# Homo sapiens B7Z5V0, cDNA FLJ53647, highly similar to Four and a half LIM domains protein 1

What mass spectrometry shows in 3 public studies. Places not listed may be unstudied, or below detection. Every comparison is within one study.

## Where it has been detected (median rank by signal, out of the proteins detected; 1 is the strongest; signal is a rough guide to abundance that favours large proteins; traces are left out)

skeletal muscle interstitial fluid; #15 of 380 (1 study)
KCNR cells; #440 of 8700 (1 study)
Mast97 cells; #500 of 8700 (1 study)
MAST109 cells; #790 of 8700 (1 study)
SEM cells; #940 of 8100 (1 study)